**hemB (Delta-aminolevulinic acid dehydratase), Pseudomonas putida**

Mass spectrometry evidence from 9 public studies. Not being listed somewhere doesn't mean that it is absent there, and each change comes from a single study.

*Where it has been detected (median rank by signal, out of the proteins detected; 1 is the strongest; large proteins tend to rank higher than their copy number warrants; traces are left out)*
* cultured cells  no. 460 of 2100 (8 studies, middle half 330 to 530)

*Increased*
* 2-aminoethylphosphonate as sole phosphorus source vs low phosphate [membrane-enriched fraction of cultured Pseudomonas putida BIRD-1 ΔaepXVW mutant cells]: 8.2× (n=3)
* acetate vs glucose as sole carbon source [rhamnolipid-producing Pseudomonas putida JAG1 (KT2440 derivative) cells grown in M9 mineral medium]: 3.2× (n=5)